Title: CCDC158, Coiled-coil domain-containing protein 158 in Homo sapiens

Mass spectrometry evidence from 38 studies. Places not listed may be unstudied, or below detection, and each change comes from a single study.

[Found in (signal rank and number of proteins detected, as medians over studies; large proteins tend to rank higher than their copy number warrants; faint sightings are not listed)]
* right atrial appendage  rank 190 of 3900 (1 study)
* colon submucosa/wall  rank 170 of 3000 (1 study)
* iPSC-derived cardiac cells  rank 450 of 6800 (1 study)
* bone marrow mesenchymal stromal cells  rank 450 of 5800 (1 study)
* podocytes  rank 350 of 2900 (1 study)
* KGN cells  rank 540 of 4100 (1 study)
* HSMM-C3 cells  rank 680 of 4100 (1 study)
* monocytes (Homo sapiens with Zika virus)  rank 710 of 2800 (1 study)
* HaCaT cells  rank 1200 of 6800 (2 studies, 170 to 2200)
* foreskin fibroblasts  rank 810 of 2600 (1 study)
* synovial fibroblasts  rank 1300 of 6000 (1 study)
* HFF-1 cells  rank 1500 of 7200 (2 studies, 100 to 2900)
* colon mucosa  rank 1100 of 3600 (2 studies, 730 to 1600)
* saliva  rank 610 of 1000 (1 study)
* testis  rank 890 of 2000 (1 study)
* memory T cells  rank 1700 of 5500 (1 study)
* Flp-In T-REx 293 cells  rank 2300 of 8300 (1 study)
* RD cells  rank 2200 of 7700 (2 studies, 2100 to 2300)
* chronic lymphocytic leukemia cells  rank 1500 of 3000 (1 study)
* colorectal tumor  rank 1800 of 4000 (1 study)
* A549-ACE2 cells  rank 2200 of 5700 (1 study)
* ovarian tumor  rank 2500 of 7300 (1 study)
* A549-ACE2 cells (Homo sapiens with Severe acute respiratory syndrome-related coronavirus)  rank 2400 of 5700 (1 study)
* lung tumor  rank 1900 of 3500 (1 study)
* A549-ACE2 cells (Homo sapiens with Severe acute respiratory syndrome coronavirus 2)  rank 2500 of 5700 (1 study)
* kidney  rank 1800 of 3000 (1 study)
* HFF-1 cells (Homo sapiens with Human betaherpesvirus 5)  rank 2500 of 5100 (1 study)
* heart left ventricle  rank 1800 of 2500 (1 study)
* Mono-Mac-6 cells  rank 2700 of 6000 (1 study)
* brain  rank 2500 of 4900 (2 studies, 2200 to 2900)
* EOL-1 cells  rank 2800 of 5900 (1 study)
* sperm  rank 2600 of 5000 (3 studies, 1800 to 3300)
* ML-2 cells  rank 2900 of 5800 (1 study)
* lentoid bodies  rank 3600 of 8700 (1 study)
* iPSC-derived cardiomyocytes  rank 3300 of 6000 (1 study)
* naive T cells  rank 3100 of 5400 (1 study)
* MOLM-13 cells  rank 4000 of 5800 (1 study)

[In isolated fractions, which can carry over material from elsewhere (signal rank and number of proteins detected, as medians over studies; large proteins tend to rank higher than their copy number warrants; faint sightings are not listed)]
* lung, soluble fraction  rank 510 of 2300 (1 study)

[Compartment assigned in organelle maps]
* nucleus  NCI-H1975 cells

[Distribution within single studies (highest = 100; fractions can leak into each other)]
* Mono-Mac-6 cells 100, EOL-1 cells 92, ML-2 cells 91, MOLM-13 cells 78, down to PLB-985 cells 27

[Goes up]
* human A673 Ewing sarcoma cells with doxycycline-inducible EWSR1-FLI1 shRNA | doxycycline-induced EWSR1-FLI1 knockdown vs untreated | 3× (n=3)
* human CHLA-10 Ewing sarcoma cells with doxycycline-inducible EWSR1-FLI1 shRNA | doxycycline-induced EWSR1-FLI1 knockdown vs untreated | 2.5× (n=3)
* human EW-1 Ewing sarcoma cells with doxycycline-inducible EWSR1-FLI1 shRNA | doxycycline-induced EWSR1-FLI1 knockdown vs untreated | 1.9× (n=3)
* human EW-22 Ewing sarcoma cells with doxycycline-inducible EWSR1-FLI1 shRNA | doxycycline-induced EWSR1-FLI1 knockdown vs untreated | 1.9× (n=3)
* human EW-24 Ewing sarcoma cells with doxycycline-inducible EWSR1-FLI1 shRNA | doxycycline-induced EWSR1-FLI1 knockdown vs untreated | 1.7× (n=3)
* human EW-3 Ewing sarcoma cells with doxycycline-inducible EWSR1-ERG shRNA | doxycycline-induced EWSR1-ERG knockdown vs untreated | 3.3× (n=3)
* human EW-7 Ewing sarcoma cells with doxycycline-inducible EWSR1-FLI1 shRNA | doxycycline-induced EWSR1-FLI1 knockdown vs untreated | 2.5× (n=3)
* human MHH-ES-1 Ewing sarcoma cells with doxycycline-inducible EWSR1-FLI1 shRNA | doxycycline-induced EWSR1-FLI1 knockdown vs untreated | 7.2× (n=3)
* human POE Ewing sarcoma cells with doxycycline-inducible EWSR1-FLI1 shRNA | doxycycline-induced EWSR1-FLI1 knockdown vs untreated | 2× (n=3)
* human RD-ES Ewing sarcoma cells with doxycycline-inducible EWSR1-FLI1 shRNA | doxycycline-induced EWSR1-FLI1 knockdown vs untreated | 1.9× (n=3)
* human RH-1 Ewing sarcoma cells with doxycycline-inducible EWSR1-FLI1 shRNA | doxycycline-induced EWSR1-FLI1 knockdown vs untreated | 2× (n=3)
* human SK-ES-1 Ewing sarcoma cells with doxycycline-inducible EWSR1-FLI1 shRNA | doxycycline-induced EWSR1-FLI1 knockdown vs untreated | 3.8× (n=3)
* human TC-32 Ewing sarcoma cells with doxycycline-inducible EWSR1-FLI1 shRNA | doxycycline-induced EWSR1-FLI1 knockdown vs untreated | 2× (n=3)

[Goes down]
* human A1847 ovarian cancer cells | thalidomide-degrader-resistant vs parental | 2× (n=4)
* human K562 chronic myeloid leukemia cells and their imatinib-resistant derivative ImR | imatinib-resistant ImR vs parental K562, both drug-free | 2.5× (n=4)
* human RD embryonal rhabdomyosarcoma cells | STAU1 knockdown vs control | 2× (n=3)
* formalin-fixed paraffin-embedded testis biopsies from men with azoospermia | Sertoli cell only syndrome vs obstructive azoospermia with normal spermatogenesis | 1.6× (n=9)
* human THP-1 cells | Semliki Forest virus infection vs mock | 14× (n=4)

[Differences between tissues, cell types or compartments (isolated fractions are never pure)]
* Homo sapiens | fibroblast-like synoviocytes vs mesenchymal stromal cells | 4× lower (n=5)